# Proteome of early-passage mouse embryonic fibroblasts from wild-type and Eef1d exon 5 knockout embryos (1 to 266 of 6391)

Embryonic fibroblasts were isolated from wild-type mice and from mice lacking exon 5 of Eef1d, then grown at early passage and analysed as whole-cell lysates. EEF1D is a subunit of the EEF1B complex, which recycles the elongation factor EEF1A during protein synthesis. Short EEF1D isoforms that contain exon 5 bind the ER scaffold proteins KTN1 and RRBP1, tethering the complex to the endoplasmic reticulum. Both genotypes are combined here to describe what these cells contain.

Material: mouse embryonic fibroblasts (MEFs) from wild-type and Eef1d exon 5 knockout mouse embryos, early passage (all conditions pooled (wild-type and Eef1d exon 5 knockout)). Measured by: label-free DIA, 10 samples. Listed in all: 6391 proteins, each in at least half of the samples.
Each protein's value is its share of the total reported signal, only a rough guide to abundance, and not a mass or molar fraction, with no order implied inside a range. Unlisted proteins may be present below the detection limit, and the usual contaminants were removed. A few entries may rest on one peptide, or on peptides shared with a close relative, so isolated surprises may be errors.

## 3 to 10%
H4c1 (Histone H4) [P62806].

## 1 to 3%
Gapdh (Glyceraldehyde-3-phosphate dehydrogenase) [P16858]; Hsp90ab1 (Heat shock protein HSP 90-beta) [P11499]; Ppia (Peptidyl-prolyl cis-trans isomerase A) [P17742]; Vim (Vimentin) [P20152].

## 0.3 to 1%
Anxa1 (Annexin A1) [P10107]; Anxa2 (Annexin A2) [P07356]; Anxa5 (Annexin A5) [P48036]; Atp5po (ATP synthase peripheral stalk subunit OSCP, mitochondrial) [Q9DB20]; Col1a1 (Collagen alpha-1(I) chain) [P11087]; Eef2 (Elongation factor 2) [P58252]; Eno1 (Alpha-enolase) [P17182]; H1-4 (Histone H1.4) [P43274]; H1-5 (Histone H1.5) [P43276]; Hnrnpa2b1 (Heterogeneous nuclear ribonucleoproteins A2/B1) [O88569]; Hnrnpk (Heterogeneous nuclear ribonucleoprotein K) [P61979]; Hsp90aa1 (Heat shock protein HSP 90-alpha) [P07901]; Hsp90b1 (Endoplasmin) [P08113]; Hspa5 (Endoplasmic reticulum chaperone BiP) [P20029]; Hspa8 (Heat shock cognate 71 kDa protein) [P63017]; Myl6 (Myosin light polypeptide 6) [Q60605]; Pdia3 (Protein disulfide-isomerase A3) [P27773]; Pfn1 (Profilin-1) [P62962]; Pkm (Pyruvate kinase PKM) [P52480]; Rpl11 (Large ribosomal subunit protein uL5) [Q9CXW4]; Rpl13 (Large ribosomal subunit protein eL13) [P47963]; Rpl27a (Large ribosomal subunit protein uL15) [P14115]; Rpl35 (Large ribosomal subunit protein uL29) [Q6ZWV7].
Rplp2 (Large ribosomal subunit protein P2) [P99027]; Rps14 (Small ribosomal subunit protein uS11) [P62264]; Rps25 (Small ribosomal subunit protein eS25) [P62852]; Rps3 (Small ribosomal subunit protein uS3) [P62908]; Rtn4 (Reticulon-4) [Q99P72]; Tagln (Transgelin) [P37804]; Tpm1 (Tropomyosin alpha-1 chain) [P58771]; Tpm4 (Tropomyosin alpha-4 chain) [Q6IRU2]; Tubb5 (Tubulin beta-5 chain) [P99024]; Txn (Thioredoxin) [P10639].

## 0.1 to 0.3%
Actn1 (Alpha-actinin-1) [Q7TPR4]; Actn4 (Alpha-actinin-4) [P57780]; Aldoa (Fructose-bisphosphate aldolase A) [P05064]; Anxa3 (Annexin A3) [O35639]; Arhgdia (Rho GDP-dissociation inhibitor 1) [Q99PT1]; Arpc4 (Actin-related protein 2/3 complex subunit 4) [P59999]; Ass1 (Argininosuccinate synthase) [P16460]; Atp5f1a (ATP synthase F(1) complex subunit alpha, mitochondrial) [Q03265]; Atp5f1b (ATP synthase F(1) complex catalytic subunit beta, mitochondrial) [P56480]; C1qbp (Complement component 1 Q subcomponent-binding protein, mitochondrial) [O35658].
Calr (Calreticulin) [P14211]; Canx (Calnexin) [P35564]; Cavin1 (Caveolae-associated protein 1) [O54724]; Cct3 (T-complex protein 1 subunit gamma) [P80318]; Cct4 (T-complex protein 1 subunit delta) [P80315]; Cct8 (T-complex protein 1 subunit theta) [P42932]; Cfl1 (Cofilin-1) [P18760]; Ckap4 (Cytoskeleton-associated protein 4) [Q8BMK4]; Clic1 (Chloride intracellular channel protein 1) [Q9Z1Q5]; Cltc (Clathrin heavy chain 1) [Q68FD5].
Cnn2 (Calponin-2) [Q08093]; Dstn (Destrin) [Q9R0P5]; Eef1a1 (Elongation factor 1-alpha 1) [P10126]; Eef1b (Elongation factor 1-beta) [O70251]; Eef1d (Elongation factor 1-delta) [P57776]; Eef1g (Elongation factor 1-gamma) [Q9D8N0]; Eif4a1 (Eukaryotic initiation factor 4A-I) [P60843]; Fbl (rRNA 2'-O-methyltransferase fibrillarin) [P35550]; Fkbp1a (Peptidyl-prolyl cis-trans isomerase FKBP1A) [P26883]; Flna (Filamin-A) [Q8BTM8].
Flnc (Filamin-C) [Q8VHX6]; Fn1 (Fibronectin) [P11276]; Fscn1 (Fascin) [Q61553]; Gpx1 (Glutathione peroxidase 1) [P11352]; Gsto1 (Glutathione S-transferase omega-1) [O09131]; Hint1 (Adenosine 5'-monophosphoramidase HINT1) [P70349]; Hnrnpa1 (Heterogeneous nuclear ribonucleoprotein A1) [P49312]; Hnrnpa3 (Heterogeneous nuclear ribonucleoprotein A3) [Q8BG05]; Hnrnpab (Heterogeneous nuclear ribonucleoprotein A/B) [Q99020]; Hspa9 (Stress-70 protein, mitochondrial) [P38647].
Hspd1 (60 kDa heat shock protein, mitochondrial) [P63038]; Hspe1 (10 kDa heat shock protein, mitochondrial) [Q64433]; Igf2r (Cation-independent mannose-6-phosphate receptor) [Q07113]; Itgb1 (Integrin beta-1) [P09055]; Ldha (L-lactate dehydrogenase A chain) [P06151]; Lgals1 (Galectin-1) [P16045]; Lmna (Prelamin-A/C) [P48678]; Lrrc59 (Leucine-rich repeat-containing protein 59) [Q922Q8]; Mdh1 (Malate dehydrogenase, cytoplasmic) [P14152]; Mdh2 (Malate dehydrogenase, mitochondrial) [P08249].
Msn (Moesin) [P26041]; Myh9 (Myosin-9) [Q8VDD5]; Myl12b (Myosin regulatory light chain 12B) [Q3THE2]; Naca; Ncl (Nucleolin) [P09405]; Nifk (MKI67 FHA domain-interacting nucleolar phosphoprotein) [Q91VE6]; Nme1 (Nucleoside diphosphate kinase A) [P15532]; Npm1 (Nucleophosmin) [Q61937]; Nup58 (Nucleoporin p58/p45) [Q8R332]; P4hb (Protein disulfide-isomerase) [P09103].
Pabpc1 (Polyadenylate-binding protein 1) [P29341]; Pcbp1 (Poly(rC)-binding protein 1) [P60335]; Pcbp2 (Poly(rC)-binding protein 2) [Q61990]; Pdia6 (Protein disulfide-isomerase A6) [Q922R8]; Pebp1 (Phosphatidylethanolamine-binding protein 1) [P70296]; Pgam1 (Phosphoglycerate mutase 1) [Q9DBJ1]; Pgk1 (Phosphoglycerate kinase 1) [P09411]; Plec (Plectin) [Q9QXS1]; Ppib (Peptidyl-prolyl cis-trans isomerase B) [P24369]; Prdx1 (Peroxiredoxin-1) [P35700].
Rab7a (Ras-related protein Rab-7a) [P51150]; Rack1 (Small ribosomal subunit protein RACK1) [P68040]; Ran (GTP-binding nuclear protein Ran) [P62827]; Rbm3 (RNA-binding protein 3) [O89086]; Rpl10 (Large ribosomal subunit protein uL16) [Q6ZWV3]; Rpl10a (Large ribosomal subunit protein uL1) [P53026]; Rpl12 (Large ribosomal subunit protein uL11) [P35979]; Rpl13a (Large ribosomal subunit protein uL13) [P19253]; Rpl14 (Large ribosomal subunit protein eL14) [Q9CR57]; Rpl15 (Large ribosomal subunit protein eL15) [Q9CZM2].
Rpl18 (Large ribosomal subunit protein eL18) [P35980]; Rpl22 (Large ribosomal subunit protein eL22) [P67984]; Rpl23 (Large ribosomal subunit protein uL14) [P62830]; Rpl24 (Large ribosomal subunit protein eL24) [Q8BP67]; Rpl27 (Large ribosomal subunit protein eL27) [P61358]; Rpl28 (Large ribosomal subunit protein eL28) [P41105]; Rpl30 (Large ribosomal subunit protein eL30) [P62889]; Rpl34 (Large ribosomal subunit protein eL34) [Q9D1R9]; Rpl36 (Large ribosomal subunit protein eL36) [P47964]; Rpl4 (Large ribosomal subunit protein uL4) [Q9D8E6].
Rpl5 (Large ribosomal subunit protein uL18) [P47962]; Rpl6 (Large ribosomal subunit protein eL6) [P47911]; Rpl7 (Large ribosomal subunit protein uL30) [P14148]; Rpl7a (Large ribosomal subunit protein eL8) [P12970]; Rpl9 (Large ribosomal subunit protein uL6) [P51410]; Rplp0 (Large ribosomal subunit protein uL10) [P14869]; Rps10 (Small ribosomal subunit protein eS10) [P63325]; Rps11 (Small ribosomal subunit protein uS17) [P62281]; Rps12 (Small ribosomal subunit protein eS12) [P63323]; Rps13 (Small ribosomal subunit protein uS15) [P62301].
Rps15a (Small ribosomal subunit protein uS8) [P62245]; Rps16 (Small ribosomal subunit protein uS9) [P14131]; Rps17 (Small ribosomal subunit protein eS17) [P63276]; Rps18 (Small ribosomal subunit protein uS13) [P62270]; Rps19 (Small ribosomal subunit protein eS19) [Q9CZX8]; Rps2 (Small ribosomal subunit protein uS5) [P25444]; Rps28 (Small ribosomal subunit protein eS28) [P62858]; Rps3a (Small ribosomal subunit protein eS1) [P97351]; Rps4x (Small ribosomal subunit protein eS4) [P62702]; Rps6 (Small ribosomal subunit protein eS6) [P62754].
Rps8 (Small ribosomal subunit protein eS8) [P62242]; Rps9 (Small ribosomal subunit protein uS4) [Q6ZWN5]; Rpsa (Small ribosomal subunit protein uS2) [P14206]; Serpinh1 (Serpin H1) [P19324]; Set (Protein SET) [Q9EQU5]; Slc25a5 (ADP/ATP translocase 2) [P51881]; Srm (Spermidine synthase) [Q64674]; Srsf3 (Serine/arginine-rich splicing factor 3) [P84104]; Stip1 (Stress-induced-phosphoprotein 1) [Q60864]; Syncrip (Heterogeneous nuclear ribonucleoprotein Q) [Q7TMK9].
Tagln2 (Transgelin-2) [Q9WVA4]; Tbk1 (Serine/threonine-protein kinase TBK1) [Q9WUN2]; Tmsb10 (Thymosin beta-10) [Q6ZWY8]; Tpi1 (Triosephosphate isomerase) [P17751]; Tpm2 (Tropomyosin beta chain) [P58774]; Tpm3 (Tropomyosin alpha-3 chain) [P21107]; Tubb4b (Tubulin beta-4B chain) [P68372]; Ubtf (Nucleolar transcription factor 1) [P25976]; Vcl (Vinculin) [Q64727]; Vcp (Transitional endoplasmic reticulum ATPase) [Q01853].
Wdr1 (WD repeat-containing protein 1) [O88342]; Ywhae (14-3-3 protein epsilon) [P62259].

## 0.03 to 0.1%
Abracl (Costars family protein ABRACL) [Q4KML4]; Actr3 (Actin-related protein 3) [Q99JY9]; Aifm1 (Apoptosis-inducing factor 1, mitochondrial) [Q9Z0X1]; Anxa6 (Annexin A6) [P14824]; Atad3; Bzw1 (eIF5-mimic protein 2) [Q9CQC6]; Calu (Calumenin) [O35887]; Cav1 (Caveolin-1) [P49817]; Ccdc102a (Coiled-coil domain-containing protein 102A) [Q3TMW1]; Cct2 (T-complex protein 1 subunit beta) [P80314]; Cct5 (T-complex protein 1 subunit epsilon) [P80316]; Cct7 (T-complex protein 1 subunit eta) [P80313]; Cd44 (CD44 antigen) [P15379]; Cdc73 (Parafibromin) [Q8JZM7]; Cnn3 (Calponin-3) [Q9DAW9]; Crabp1 (Cellular retinoic acid-binding protein 1) [P62965].
Cyb5r3 (NADH-cytochrome b5 reductase 3) [Q9DCN2]; Ddost (Dolichyl-diphosphooligosaccharide--protein glycosyltransferase 48 kDa subunit) [O54734]; Ddx47 (Probable ATP-dependent RNA helicase DDX47) [Q9CWX9]; Ddx5 (Probable ATP-dependent RNA helicase DDX5) [Q61656]; Eif2s1 (Eukaryotic translation initiation factor 2 subunit 1) [Q6ZWX6]; Elob (Elongin-B) [P62869]; Eno3 (Beta-enolase) [P21550]; Eprs1 (Bifunctional glutamate/proline--tRNA ligase) [Q8CGC7]; Esd (S-formylglutathione hydrolase) [Q9R0P3]; Fau (Ubiquitin-like FUBI-ribosomal protein eS30 fusion protein) [P62862]; Flnb (Filamin-B) [Q80X90]; Fubp1 (Far upstream element-binding protein 1) [Q91WJ8]; Fus (RNA-binding protein FUS) [P56959]; Gdi2 (Rab GDP dissociation inhibitor beta) [Q61598]; Gpi (Glucose-6-phosphate isomerase) [P06745]; Grb10 (Growth factor receptor-bound protein 10) [Q60760].
Gsn (Gelsolin) [P13020]; H1-1 (Histone H1.1) [P43275]; Hnrnpc (Heterogeneous nuclear ribonucleoproteins C1/C2) [Q9Z204]; Hnrnpl (Heterogeneous nuclear ribonucleoprotein L) [Q8R081]; Hnrnpm (Heterogeneous nuclear ribonucleoprotein M) [Q9D0E1]; Hspa4 (Heat shock 70 kDa protein 4) [Q61316]; Itga5 (Integrin alpha-5) [P11688]; Kpna2 (Importin subunit alpha-1) [P52293]; Kpnb1 (Importin subunit beta-1) [P70168]; Maoa (Amine oxidase [flavin-containing] A) [Q64133]; Map4 (Microtubule-associated protein 4) [P27546]; Mapre1 (Microtubule-associated protein RP/EB family member 1) [Q61166]; Myadm (Myeloid-associated differentiation marker) [O35682]; Ncaph (Condensin complex subunit 2) [Q8C156]; Nedd4 (E3 ubiquitin-protein ligase NEDD4) [P46935]; Nme2 (Nucleoside diphosphate kinase B) [Q01768].
Nudc (Nuclear migration protein nudC) [O35685]; Oat (Ornithine aminotransferase, mitochondrial) [P29758]; Pdia4 (Protein disulfide-isomerase A4) [P08003]; Pdlim1 (PDZ and LIM domain protein 1) [O70400]; Pdlim7 (PDZ and LIM domain protein 7) [Q3TJD7]; Phgdh (D-3-phosphoglycerate dehydrogenase) [Q61753]; Ppp2r1a (Serine/threonine-protein phosphatase 2A 65 kDa regulatory subunit A alpha isoform) [Q76MZ3]; Prdx2 (Peroxiredoxin-2) [Q61171]; Prdx6 (Peroxiredoxin-6) [O08709]; Prmt1 (Protein arginine N-methyltransferase 1) [Q9JIF0]; Psat1 (Phosphoserine aminotransferase) [Q99K85]; Psmb6 (Proteasome subunit beta type-6) [Q60692]; Psmc1 (26S proteasome regulatory subunit 4) [P62192]; Ptbp1 (Polypyrimidine tract-binding protein 1) [P17225]; Ptma (Prothymosin alpha) [P26350]; Rab34 (Ras-related protein Rab-34) [Q64008].
Rpl17 (Large ribosomal subunit protein uL22) [Q9CPR4]; Rpl19 (Large ribosomal subunit protein eL19) [P84099]; Rpl23a (Large ribosomal subunit protein uL23) [P62751]; Rpl3 (Large ribosomal subunit protein uL3) [P27659]; Rpl38 (Large ribosomal subunit protein eL38) [Q9JJI8]; Rpl8 (Large ribosomal subunit protein uL2) [P62918]; Rps21 (Small ribosomal subunit protein eS21) [Q9CQR2]; Rps23 (Small ribosomal subunit protein uS12) [P62267]; Rps24 (Small ribosomal subunit protein eS24) [P62849]; Rps27 (Small ribosomal subunit protein eS27) [Q6ZWU9]; S100a10 (Protein S100-A10) [P08207]; Sec61b (Protein transport protein Sec61 subunit beta) [Q9CQS8]; Septin7 (Septin-7) [O55131]; Serpine1 (Plasminogen activator inhibitor 1) [P22777]; Shmt2 (Serine hydroxymethyltransferase, mitochondrial) [Q9CZN7]; Slc25a3 (Solute carrier family 25 member 3) [Q8VEM8].
Smurf1 (E3 ubiquitin-protein ligase SMURF1) [Q9CUN6]; Snrpd3 (Small nuclear ribonucleoprotein Sm D3) [P62320]; Snx1 (Sorting nexin-1) [Q9WV80]; Sptbn1 (Spectrin beta chain, non-erythrocytic 1) [Q62261]; St13 (Hsc70-interacting protein) [Q99L47]; Surf4 (Surfeit locus protein 4) [Q64310]; Tcp1 (T-complex protein 1 subunit alpha) [P11983]; Thbs1 (Thrombospondin-1) [P35441]; Tln1 (Talin-1) [P26039]; Txndc5 (Thioredoxin domain-containing protein 5) [Q91W90]; Ugdh (UDP-glucose 6-dehydrogenase) [O70475]; Vdac1 (Non-selective voltage-gated ion channel VDAC1) [Q60932]; Vdac2 (Non-selective voltage-gated ion channel VDAC2) [Q60930]; Xpo1 (Exportin-1) [Q6P5F9]; Ywhab (14-3-3 protein beta/alpha) [Q9CQV8]; Ywhaz (14-3-3 protein zeta/delta) [P63101].

Vimentin, tropomyosins, transgelin, profilin and type I collagen rank near the top, as expected for cultured fibroblasts. Ribosomal proteins, ER chaperones such as endoplasmin, BiP and protein disulfide-isomerases, and the elongation factor EEF2 are also prominent, reflecting an active protein synthesis and secretion machinery.